Mus musculus Peptidyl-prolyl cis-trans isomerase FKBP9 (Fkbp9)

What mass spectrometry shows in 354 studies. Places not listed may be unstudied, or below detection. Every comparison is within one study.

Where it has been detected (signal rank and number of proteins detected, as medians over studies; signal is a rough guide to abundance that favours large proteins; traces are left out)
  calvarial osteoblasts [rank 190 of 4800 (1 study)]
  lymph node fibroblastic reticular cells [rank 150 of 2800 (1 study)]
  cortical astrocytes [rank 300 of 6500 (1 study)]
  skin fibroblasts [rank 280 of 5400 (1 study)]
  tenocytes [rank 340 of 6200 (1 study)]
  orthotopic ovarian tumor [rank 140 of 930 (1 study)]
  Y1 cells [rank 360 of 3400 (1 study)]
  hepatoma cells [rank 580 of 8600 (1 study)]
  3T3-L1 adipocytes [rank 380 of 3000 (1 study)]
  pancreatic epithelial cells [rank 550 of 5400 (1 study)]
  B16 cells [rank 570 of 5600 (1 study)]
  NCU10K cells [rank 520 of 3600 (1 study)]
  periodontal ligament [rank 200 of 500 (1 study)]
  lung fibroblasts [rank 750 of 7100 (1 study)]
  embryonic fibroblasts [rank 650 of 5000 (25 studies, middle half 340 to 1100)]
  B16-F10 cells [rank 800 of 7400 (1 study)]
  KP-1 cells [rank 560 of 3600 (1 study)]
  NIH-3T3 cells [rank 640 of 4600 (8 studies, middle half 440 to 720)]
  podocytes [rank 700 of 5500 (2 studies, 240 to 1200)]
  cardiac outflow tract [rank 750 of 6200 (1 study)]
  skin [rank 520 of 2700 (3 studies, 280 to 1100)]
  thoracic aorta [rank 910 of 7900 (1 study)]
  MIN6 cells [rank 780 of 5600 (2 studies, 730 to 840)]
  GT1-7 cells [rank 650 of 3700 (1 study)]
  cochlea [rank 430 of 1500 (1 study)]
  KPK cells [rank 700 of 3700 (1 study)]
  CLU177 cells [rank 780 of 4100 (1 study)]
  C2C12 cells [rank 950 of 6100 (2 studies, 430 to 1500)]
  pericytes [rank 860 of 5000 (1 study)]
  pluripotent stem cells [rank 1100 of 7000 (1 study)]
  fibroblasts [rank 1000 of 6400 (2 studies, 220 to 1800)]
  pancreatic islets [rank 1000 of 5900 (5 studies, 860 to 1900)]
  cardiac endothelial cells [rank 620 of 2100 (1 study)]
  sciatic nerve [rank 1100 of 6400 (5 studies, 460 to 2800)]
  back skin dermis [rank 620 of 1900 (1 study)]
  gonadal white adipocytes [rank 1300 of 7600 (1 study)]
  gonadal adipose tissue [rank 1200 of 6400 (1 study)]
  ear dermis [rank 660 of 2000 (1 study)]
  nucleus pulposus [rank 1000 of 4300 (1 study)]
  forepaw [rank 940 of 3500 (1 study)]
  bEnd.3 cells [rank 1200 of 5300 (2 studies, 1000 to 1300)]
  muscle stem cells [rank 1300 of 5900 (2 studies, 400 to 2200)]
  paw skin [rank 1400 of 6900 (2 studies, 1000 to 1800)]
  subcutaneous white adipose tissue [rank 1300 of 6100 (3 studies, 1100 to 1900)]
  anterior presomitic mesoderm [rank 1500 of 7500 (1 study)]
  lens [rank 950 of 3100 (2 studies, 880 to 1000)]
  lung tumor [rank 1300 of 5500 (1 study)]
  ovary [rank 1400 of 6900 (2 studies, 1200 to 1700)]
  LLC cells [rank 1300 of 5500 (1 study)]
  MPC3 cells [rank 870 of 2500 (1 study)]
  pancreatic cancer cells [rank 1500 of 7100 (1 study)]
  somites [rank 1500 of 7500 (1 study)]
  posterior presomitic mesoderm [rank 1500 of 7400 (1 study)]
  MH22a cells [rank 1400 of 6300 (1 study)]
  aorta [rank 1100 of 4000 (4 studies, 1000 to 1400)]
  NSC-34 cells [rank 1500 of 6300 (1 study)]
  adipose tissue [rank 1500 of 6500 (1 study)]
  embryo head [rank 1600 of 7400 (1 study)]
  back skin [rank 1100 of 3600 (1 study)]
  MEF cells [rank 1300 of 5100 (1 study)]
  C2C12 myotubes [rank 1200 of 3700 (4 studies, 780 to 2100)]
  primary myoblasts [rank 1400 of 5000 (2 studies, 1200 to 1600)]
  superior mesenteric artery [rank 950 of 2400 (1 study)]
  kidney glomerulus [rank 1800 of 8800 (1 study)]
  embryonic stem cells [rank 1400 of 5000 (24 studies, middle half 1000 to 1600)]
  subcutaneous adipose tissue [rank 1600 of 6200 (2 studies, 1400 to 1900)]
  liver sinusoidal endothelial cells [rank 1700 of 6500 (1 study)]
  glomeruli [rank 2100 of 9700 (1 study)]
  mIMCD-3 cells [rank 1500 of 5100 (2 studies, 680 to 2300)]
  aortic root [rank 1100 of 2400 (1 study)]
  neural stem cells [rank 1400 of 4000 (3 studies, 720 to 2500)]
  heart left ventricle [rank 1500 of 5000 (3 studies, 1400 to 1800)]
  head [rank 1700 of 5800 (1 study)]
  visceral adipose tissue [rank 1700 of 6300 (2 studies, 1100 to 2400)]
  neural progenitor cells [rank 1500 of 4600 (2 studies, 1400 to 1600)]
  spinal cord neural stem cells [rank 1600 of 5400 (1 study)]
  epididymal white adipose tissue [rank 1600 of 4800 (5 studies, 800 to 2000)]
  lung [rank 1800 of 6300 (14 studies, middle half 1400 to 2200)]
  Hepa 1-6 cells [rank 1800 of 6100 (2 studies, 1400 to 2200)]
  AML12 cells [rank 1700 of 5800 (2 studies, 1600 to 1900)]
  Pfa1 cells [rank 1500 of 4100 (1 study)]
  calvaria [rank 1600 of 4600 (1 study)]
  colon [rank 2100 of 8200 (4 studies, 2000 to 2900)]
  granulosa cells [rank 1300 of 3200 (1 study)]
  tendon [rank 1300 of 3000 (2 studies, 710 to 1900)]
  tibialis anterior muscle [rank 1300 of 3000 (1 study)]
  blood plasma [rank 1200 of 2400 (1 study)]
  stomach [rank 2100 of 7700 (3 studies, 1300 to 2700)]
  diaphragm [rank 1900 of 6100 (1 study)]
  N9 microglia [rank 2000 of 6300 (1 study)]
  C2C12 myoblasts [rank 1000 of 1700 (1 study)]
  testis [rank 2100 of 7200 (5 studies, 970 to 2500)]
  alveolar type 2 cells [rank 1500 of 3700 (1 study)]
  skeletal muscle [rank 1800 of 5100 (4 studies, 970 to 2300)]
  ML-1 cells [rank 2100 of 7000 (1 study)]
  forebrain [rank 2200 of 7600 (1 study)]
  Neuro-2a cells [rank 2100 of 6900 (3 studies, 1200 to 3600)]
  cerebral microvessels [rank 1200 of 2300 (1 study)]
  gastruloids [rank 1800 of 5000 (1 study)]
  tail tendon [rank 1300 of 2300 (1 study)]
  glomerulus [rank 1900 of 5100 (4 studies, 1400 to 2500)]
  spinal cord stem cell cultures [rank 1900 of 4900 (1 study)]
  brain endothelial cells [rank 1800 of 4300 (5 studies, 950 to 2400)]
  kidney medullary cells [rank 1800 of 4200 (1 study)]
  embryo [rank 2100 of 5700 (1 study)]
  mesangial cells [rank 1700 of 3500 (1 study)]
  cardiomyocytes [rank 2200 of 5800 (2 studies, 1700 to 2700)]
  large intestine [rank 2500 of 7300 (1 study)]
  brown adipose tissue [rank 2100 of 5300 (6 studies, 1400 to 3300)]
  retinal progenitor cells [rank 2000 of 4700 (1 study)]
  neuroblastoma tumor [rank 2700 of 8200 (2 studies, 2200 to 3200)]
  glomerular endothelial cells [rank 1900 of 4000 (1 study)]
  astrocytes [rank 2500 of 6800 (2 studies, 1700 to 3200)]
  spermatogonia [rank 2400 of 5900 (2 studies, 1800 to 3000)]
  Pfa1 embryonic fibroblasts [rank 1600 of 2800 (1 study)]
  small intestine [rank 2600 of 6900 (1 study)]
  femur [rank 2000 of 3700 (2 studies, 610 to 3300)]
  jejunum [rank 2800 of 7600 (2 studies, 2400 to 3300)]
  liver endothelial cells [rank 2100 of 4100 (1 study)]
  lung adenocarcinoma cells [rank 2500 of 5500 (1 study)]
  pancreatic ductal adenocarcinoma xenograft (Homo sapiens with Mus musculus) [rank 1800 of 2800 (1 study)]
  muscle [rank 2000 of 3500 (1 study)]
  kidney [rank 2600 of 5900 (16 studies, middle half 2100 to 3200)]
  spermatocytes [rank 2900 of 7000 (1 study)]
  forearm bone [rank 2800 of 6400 (1 study)]
  cortex [rank 2900 of 6700 (1 study)]
  colon epithelium (Mus musculus with Citrobacter rodentium) [rank 2900 of 6300 (1 study)]
  left atrium [rank 2700 of 5500 (1 study)]
  soleus muscle [rank 2600 of 4900 (4 studies, 2500 to 3000)]
  cortical thymic epithelial cells [rank 2000 of 2900 (1 study)]
  cancer-associated fibroblasts [rank 2800 of 5500 (1 study)]
  small cell lung cancer cells [rank 2800 of 5700 (1 study)]
  E0771 cells [rank 2900 of 6000 (1 study)]
  CGR8 cells [rank 3000 of 6000 (1 study)]
  colon epithelial cells [rank 3200 of 6800 (3 studies, 2900 to 3900)]
  cultured microglia [rank 3300 of 7000 (1 study)]
  heart [rank 2700 of 4800 (12 studies, middle half 2300 to 3300)]
  right atrium [rank 2900 of 5500 (1 study)]
  kidney tubules [rank 3100 of 6100 (2 studies, 2700 to 3500)]
  sperm [rank 2700 of 4600 (2 studies, 2100 to 3400)]
  cortical cultures [rank 2600 of 4200 (1 study)]
  bone marrow [rank 3600 of 7600 (2 studies, 2800 to 4400)]
  right ventricle [rank 2900 of 4900 (3 studies, 2300 to 3400)]
  immortalized bone marrow-derived macrophages [rank 2800 of 4400 (1 study)]
  cortico-hippocampal neurons [rank 2600 of 3800 (1 study)]
  mammary xenograft tumor (Homo sapiens with Mus musculus) [rank 3800 of 8100 (1 study)]
  cortical neurons [rank 3400 of 6500 (2 studies, 2700 to 4100)]
  BV-2 cells [rank 3800 of 8100 (1 study)]
  dorsal root ganglion [rank 3800 of 7900 (3 studies, 2300 to 3900)]
  pancreas [rank 3700 of 7400 (2 studies, 3500 to 3900)]
  pelvis [rank 3400 of 6100 (1 study)]
  cortical cultures (Mus musculus with Human alphaherpesvirus 1) [rank 2800 of 4100 (1 study)]
  LM3 cells [rank 3300 of 5800 (1 study)]
  iKras PDAC cells [rank 3100 of 5100 (1 study)]
  circle of Willis [rank 2700 of 4000 (1 study)]
  round spermatids [rank 3200 of 5200 (1 study)]
  liver [rank 3500 of 6400 (25 studies, middle half 3000 to 3700)]
  left ventricle [rank 3100 of 4900 (4 studies, 2200 to 3700)]
  J774A.1 cells [rank 3400 of 5900 (1 study)]
  hepatocytes [rank 3600 of 6600 (3 studies, 2200 to 4500)]
  gastric epithelial cells [rank 3000 of 4400 (1 study)]
  neocortex [rank 3300 of 5100 (1 study)]
  colon (Mus musculus with Citrobacter rodentium) [rank 3200 of 4700 (1 study)]
  spleen [rank 4200 of 8200 (6 studies, 2300 to 5900)]
  pancreatic cancer organoids [rank 3400 of 5100 (1 study)]
  microglia [rank 3800 of 6300 (7 studies, 2100 to 4900)]
  distal colon [rank 3800 of 6000 (1 study)]
  brain [rank 4000 of 6000 (7 studies, 1900 to 5200)]
  cerebral cortex [rank 4500 of 7700 (2 studies, 4000 to 5100)]
  retina [rank 4500 of 6800 (2 studies, 3800 to 5100)]
  thalamus [rank 5100 of 8800 (1 study)]
  hippocampus [rank 4900 of 7700 (3 studies, 2600 to 5300)]
  intestinal epithelial cells [rank 4800 of 7300 (1 study)]

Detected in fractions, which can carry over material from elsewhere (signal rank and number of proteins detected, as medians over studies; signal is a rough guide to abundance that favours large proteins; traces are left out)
  mesothelial cells, membranes [rank 110 of 6000 (1 study)]
  Engelbreth-Holm-Swarm sarcoma, extracellular matrix [rank 74 of 1600 (1 study)]
  embryonic fibroblasts, membranes [rank 140 of 3700 (1 study)]
  tail tendon, soluble fraction [rank 140 of 2600 (1 study)]
  Matrigel, extracellular matrix [rank 83 of 460 (1 study)]
  hepatic stellate cells, membranes [rank 330 of 3900 (1 study)]
  small intestinal epithelial cells, membranes [rank 430 of 6400 (1 study)]
  embryonic fibroblasts, cell surface [rank 130 of 570 (1 study)]
  hepatic stellate cells, cytosol [rank 330 of 3100 (1 study)]
  tail tendon, high salt/SDS extract [rank 210 of 1100 (1 study)]
  mesothelial cells, cytosol [rank 470 of 4200 (1 study)]
  primary myoblasts, cytoplasm [rank 500 of 3800 (1 study)]
  fibroblasts, culture medium [rank 380 of 1900 (2 studies, 340 to 430)]
  dental epithelium, nucleus [rank 390 of 2000 (1 study)]
  small intestinal epithelial cells, cytosol [rank 730 of 4900 (1 study)]
  adipocytes, extracellular vesicles [rank 450 of 1800 (1 study)]
  C2C12 cells, cytoplasm [rank 1100 of 6900 (1 study)]
  lung, extracellular vesicles [rank 680 of 2600 (1 study)]
  pancreas, soluble fraction [rank 920 of 4000 (1 study)]
  brain microvessels, microvascular fragments [rank 1400 of 9100 (1 study)]
  brown adipocytes, mitochondria [rank 910 of 3200 (1 study)]
  astrocytes, culture medium [rank 1000 of 3400 (1 study)]
  bone marrow, membranes [rank 1700 of 8900 (1 study)]
  heart left ventricle, soluble fraction [rank 1400 of 5500 (1 study)]
  gonadal white adipocytes, culture medium [rank 1700 of 6900 (1 study)]

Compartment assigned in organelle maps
  endoplasmic reticulum [cortical neurons, primary neurons, kidney, liver]
  endoplasmic reticulum and golgi apparatus [E14TG2a cells]

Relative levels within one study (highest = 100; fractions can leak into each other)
  left atrium 100, right atrium 85, left ventricle 52, right ventricle 43
  kidney 100, liver 42, brain 32
  cultured microglia 100, BV-2 cells 85, microglia 27
  kidney 100, liver 62, brain 41
  subcutaneous white adipose tissue 100, gonadal adipose tissue 90, stomach 42, lung 37, down to brain 14
  paw skin 100, sciatic nerve 53, dorsal root ganglion 36, dorsal spinal cord 14
  fractions of neural stem cells: nucleus 100, whole 92, cytosol 44
  fractions of 4T1 cells: motile vesicles 100, blebbisomes 11, 2800 g pellet 6, large extracellular vesicles 4, down to small extracellular vesicles 1

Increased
  secreted proteins in concentrated culture supernatant of mouse 9091 pancreatic cancer cells | trametinib plus nintedanib (7 days) vs untreated | 3.4x (n=3)
  adipocyte-derived extracellular vesicles from epididymal white adipose tissue of male C57BL/6J mice, isolated by ultracentrifugation | obese vs lean mice, ultracentrifugation-isolated AdEVs | 1.6x (n=4)
  whole aorta of Srf-floxed mice treated with tamoxifen | smooth muscle Srf knockout vs Cre-negative control | 1.5x (n=6)
  cytoplasmic fraction of bone marrow cells from INR leukemic mice co-cultured with bone marrow endothelial cells | Compound 27 Elovl1 inhibitor (5 days) vs vehicle | 1.8x (n=3)
  membrane fraction of bone marrow cells from INR leukemic mice co-cultured with bone marrow endothelial cells | Compound 27 Elovl1 inhibitor (7 days) vs vehicle | 2.5x (n=3)
  C2C12 mouse myoblast cell lysates | Igf2 GGCT motif deletion vs wild type | 1.6x
  mouse embryonic fibroblasts and early iPSC colonies during reprogramming with Yamanaka factors | CYLD-deficient vs wild-type, day 3 of reprogramming | 2x (n=3)
  heart tissue of mice | heterozygous Chchd10 mutant knock-in vs wild type | 1.3x (n=4)
  hearts of mice | AAV wild-type Rbm20 vs PBS, in wild-type mice | 1.4x (n=4)
  immortalized adult-derived mouse microglial (IMG) cells | Kdm5b knockout pool vs wild type, both with 50 mM ethanol for 24 h | 2.4x (n=3)
  inguinal white adipose tissue of adult male C57BL/6J mice | high-fat diet-induced obesity vs chow-fed control | 2.7x (n=5)
  liver of male C57BL/6 mice | CCl4 vs olive oil control | 1.8x (n=3)
  livers of adult female mice after 24 h fasting | hepatocyte Tsc1 knockout with RagA GTP vs wild type | 1.4x (n=4)
  cytoplasmic fraction of livers from 3-month-old C57BL/6 mice | hepatocyte-specific Atg7 knockout vs control | 3x
  liver of adult male CD2F1 mice | C26 tumour-bearing cachexia vs PBS control, both vehicle-treated | 1.6x (n=4)
  lung of adult C57BL/6J mice | bleomycin (21 days) vs PBS, in wild type | 1.3x (n=3)
  CD11b-positive microglia isolated from cerebrum of mice | APP NL-G-F knock-in vs wild type, 6 months old | 2.1x (n=3)
  right ventricle of mice | Pkp2 conditional knockout vs control | 1.3x (n=5)
  superior mesenteric artery of 14-week-old mice | smooth muscle-specific LRP1 knockout vs wild type | 1.9x (n=4)
  laser-capture microdissected tail tendon bundles of C57BL/6 mouse embryos | embryonic day 14.5 vs embryonic day 12.5 | 3.3x (n=3)
  testis of six-week-old male C57 mice | NHWD870 (4 mg/kg, 3 weeks) vs untreated | 1.4x (n=3)

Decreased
  single pre-implantation mouse embryos | FOXO inhibitor vs none, both with L-carnitine under mTOR inhibitor for 2 days | 1.6x (n=4)
  single pre-implantation mouse embryos | FOXO inhibitor vs none, both with L-carnitine under mTOR inhibitor for 5 days | 1.7x (n=5)
  brain of C57BL/6J mice | 4 weeks vs 1 week of age | 2.6x (n=9)
  EpCAM+ colonic epithelial cells sorted from distal colon of C57BL/6 mice | wild-type C. rodentium-attached cells (6 dpi) vs uninfected | 1.4x (n=3)
  EpCAM+ colonic epithelial cells sorted from distal colon of C57BL/6 mice | C. rodentium-attached vs non-attached cells, wild-type infection at 6 dpi | 1.4x (n=3)
  mouse embryonic fibroblasts and early iPSC colonies during reprogramming with Yamanaka factors | day 3 vs day 0 of reprogramming, wild-type | 1.9x (n=3)
  mouse embryonic fibroblasts and early iPSC colonies during reprogramming with Yamanaka factors | day 3 vs day 0 of reprogramming, CYLD-deficient | 1.6x (n=3)
  mouse E14 embryonic stem cells | mTOR inhibitor (48 h) vs untreated | 2x (n=3)
  femoral diaphysis of C57BL/6J mice flown on the International Space Station | microgravity vs artificial 1 g, both during spaceflight | 4.7x (n=5)
  mouse embryonic stem cell-derived gastruloids | 72 h vs 0 h | 1.6x (n=3)
  mouse embryonic stem cell-derived gastruloids | 96 h vs 0 h | 1.5x (n=3)
  culture medium of mini-gut organoids grown from mouse Lgr5+ intestinal stem cells | differentiated enterocyte-like state (Wnt inhibition with IWP-2) vs crypt-like state (Wnt stimulation with CHIR99021) | 1.5x (n=2)
  kidney of C57BL/6J mice | 4 weeks vs 1 week of age | 3x (n=10)
  whole lenses of postnatal day 30 C57BL/6J mice vs whole lenses of postnatal day 1 C57BL/6J mice | postnatal day 30 vs postnatal day 1, wild type | 1.4x (n=3)
  liver of male C57BL/6 mice | NPLC0393 vs no NPLC0393, both with CCl4 | 1.6x (n=3)
  liver of C57BL/6J mice | 4 weeks vs 1 week of age | 2.3x (n=10)
  quiescent primary lung fibroblasts from mice, grown to confluence in culture | 450 mOsm/l medium vs 350 mOsm/l control, both at 37 °C | 1.5x (n=2)
  matrix vesicles isolated from extracellular matrix of MC3T3-E1 mouse osteoblast cultures | day 21 vs day 7 of osteogenic differentiation | 1.4x (n=3)
  mouse NIH-3T3 fibroblasts | valinomycin vs vehicle | 2.6x (n=3)
  NIH3T3 mouse fibroblast stable clones expressing human Erk1 | Erk1 R84S vs wild-type Erk1, day 3 | 1.6x (n=3)
  oocytes isolated from mouse ovaries | postnatal day 5 vs day 2 | 2.1x (n=6)
  pancreatic islets of female mice | beta-cell Vps41 knockout vs floxed control | 1.9x (n=3)
  paw skin (dermis and epidermis) of C57BL/6J mice | 14-week-old vs 4-week-old females | 3x (n=4)
  primary hepatocytes isolated from liver of adult male C57BL/6NTac mice and 2D-cultured vs liver of adult male C57BL/6NTac mice | 24 h 2D culture of primary hepatocytes vs whole liver | 2.6x (n=8)
  sciatic nerve of C57BL/6J mice | 14-week-old vs 4-week-old females | 1.6x (n=3)
  back skin of mice | old vs young | 1.7x (n=4)
  back skin of adult mice | imiquimod with vehicle gel vs vehicle gel only | 1.6x (n=6)

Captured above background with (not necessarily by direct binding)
  anti-FLAG pull-downs from Atg7 knockout mouse embryonic fibroblasts | ATG7(2) pull-down vs empty vector pull-down | 2.5x (n=3)
  TurboID streptavidin pull-downs from mouse embryonic fibroblast cells | TurboID pull-down vs general negative control | 2.5x (n=5)

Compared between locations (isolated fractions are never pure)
  extracellular vesicles from mouse 4T1 breast cancer cells | MoVes vs small EVs | 150x higher (n=3)
  extracellular vesicles from mouse 4T1 breast cancer cells | MoVes vs large EVs | 23x higher (n=3)
  Mus musculus | brain capillary fraction vs whole brain lysate | 5.5x higher (n=4)
  Mus musculus | isolated brain endothelial cells vs full brain tissue | 48x higher (n=4)
  Mus musculus | dorsal spinal cord vs dorsal root ganglia | 2.6x lower (n=6)
  Mus musculus | kidney vs brain | 3.1x higher (n=2)
  Mus musculus | kidney vs brain | 2.4x higher (n=2)
  Mus musculus nuclear extract | kidney vs liver, ZT4 | 4.1x higher (n=3)
  Mus musculus nuclear extract | kidney vs liver, ZT10 | 3.8x higher (n=3)
  heart tissue of mice | left atrium vs left ventricle | 1.8x higher (n=3)
  Mus musculus | liver vs brain | 1.3x higher (n=2)
  Mus musculus | liver vs brain | 1.5x higher (n=2)
  Mus musculus nuclear extract | lung vs liver, ZT7 | 11x higher (n=3)
  Mus musculus nuclear extract | lung vs liver, ZT10 | 5.4x higher (n=3)
  mouse neural stem cells | nucleus vs cytosol | 2.2x higher (n=4)
  Mus musculus | podocytes vs endothelial cells | 2.2x higher (n=5)
  heart tissue of mice | right atrium vs right ventricle | 1.9x higher (n=3)
  soleus muscle of mice, dissected into parts | tendon vs central muscle | 3.3x higher (n=4)
  soleus muscle of mice, dissected into parts | tendon vs muscle-tendon junction | 2.9x higher (n=4)